Title: Saccharomyces cerevisiae F-actin capping regulator BSP1 (BSP1)

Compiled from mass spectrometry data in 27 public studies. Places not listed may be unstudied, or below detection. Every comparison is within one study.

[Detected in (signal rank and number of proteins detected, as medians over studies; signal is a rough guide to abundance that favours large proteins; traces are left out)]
* cultured cells  no. 2200 of 4000 (22 studies, middle half 1600 to 2500)

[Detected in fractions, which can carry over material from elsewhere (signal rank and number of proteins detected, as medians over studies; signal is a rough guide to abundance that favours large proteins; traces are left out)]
* cultured cells, crude membranes  no. 990 of 3500 (1 study)
* cultured cells, chromatin  no. 1200 of 4000 (1 study)

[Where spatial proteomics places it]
* actin-associated  yeast cells

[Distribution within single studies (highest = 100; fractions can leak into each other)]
* fractions of cultured cells: crude membranes 100, ER membranes, Rtn1 immunoisolation 77, whole 62, carbonate-washed membranes 27
* fractions of cultured cells: 30 kDa filter retentate 100, 50 kDa filter retentate 57, 100 kDa filter retentate 29

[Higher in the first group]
* Saccharomyces cerevisiae cells; UPF3 deletion vs wild type: 1.6× (n=4)

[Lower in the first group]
* clarified lysate of Saccharomyces cerevisiae BY4742 cells from log-phase culture; desiccated and rehydrated soluble fraction vs total lysate: 1.6× (n=3)

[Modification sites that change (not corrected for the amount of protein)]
* S181 phosphorylation (Q06604): Saccharomyces cerevisiae wild-type cells grown in synthetic dextrose complete medium; nitrogen starvation vs exponential growth, wild type: 6× lower (n=6)
* S185 phosphorylation (Q06604): Saccharomyces cerevisiae cells grown in SD medium; 8 days of starvation vs exponential growth, both untreated: quantified only in exponential untreated (n=3)
* S185 phosphorylation (Q06604): Saccharomyces cerevisiae BY4741 cells; starvation vs exponential growth: quantified only in Exponential (n=2)
* S220 phosphorylation (Q06604): Saccharomyces cerevisiae cells grown in synthetic dextrose complete medium; rim15 deletion vs wild type, both treated with rapamycin for 1 h: 2.3× lower (n=3)
* S225 phosphorylation (Q06604): Saccharomyces cerevisiae BY4741 cells; starvation vs exponential growth: 3.5× higher (n=2)
* S26 phosphorylation (Q06604): Saccharomyces cerevisiae wild-type cells grown in synthetic dextrose complete medium; nitrogen starvation vs exponential growth, wild type: 1.9× lower (n=6)
* S265 phosphorylation (Q06604): Saccharomyces cerevisiae wild-type cells grown in synthetic dextrose complete medium; nitrogen starvation vs exponential growth, wild type: 1.5× higher (n=6)
* S268 phosphorylation (Q06604): Saccharomyces cerevisiae wild-type cells grown in synthetic dextrose complete medium; nitrogen starvation vs exponential growth, wild type: 2× higher (n=6)
* S309 phosphorylation (Q06604): Saccharomyces cerevisiae BY4741 cells; starvation vs exponential growth: 3.3× lower (n=2)
* S434 phosphorylation (Q06604): Saccharomyces cerevisiae wild-type cells grown in synthetic dextrose complete medium; nitrogen starvation vs exponential growth, wild type: 2× lower (n=6)
* S434 phosphorylation (Q06604): Saccharomyces cerevisiae BY4741 cells; starvation vs exponential growth: 5× higher (n=2)
* S480 phosphorylation (Q06604): Saccharomyces cerevisiae cells grown in SD medium; heat shock vs exponential growth, both untreated: 5.3× lower (n=3)
* S546 phosphorylation (Q06604): Saccharomyces cerevisiae cells grown in synthetic dextrose complete medium; rapamycin for 1 h vs untreated, in npr1 deletion cells: 3.3× higher (n=3)
* S79 phosphorylation (Q06604): Saccharomyces cerevisiae cells grown in SD medium; 8 days of starvation vs exponential growth, both untreated: 10× lower (n=3)
* S79 phosphorylation (Q06604): Saccharomyces cerevisiae cells grown in SD medium; heat shock vs exponential growth, both untreated: quantified only in exponential untreated (n=3)
* T272 phosphorylation (Q06604): Saccharomyces cerevisiae wild-type cells grown in synthetic dextrose complete medium; nitrogen starvation vs exponential growth, wild type: 2.5× lower (n=6)